Macaca fascicularis KIAA0513, KIAA0513 [A0A2K5UJG0]

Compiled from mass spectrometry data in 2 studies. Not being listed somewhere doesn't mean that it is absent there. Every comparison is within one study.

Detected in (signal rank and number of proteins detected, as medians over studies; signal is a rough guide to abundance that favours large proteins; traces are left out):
cerebral cortex | #1400 of 5300 (1 study)
spinal cord | #2200 of 5200 (1 study)

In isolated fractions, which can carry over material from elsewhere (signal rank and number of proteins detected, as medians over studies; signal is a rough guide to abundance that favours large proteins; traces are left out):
cerebral cortex, synaptosomes | #740 of 7900 (1 study)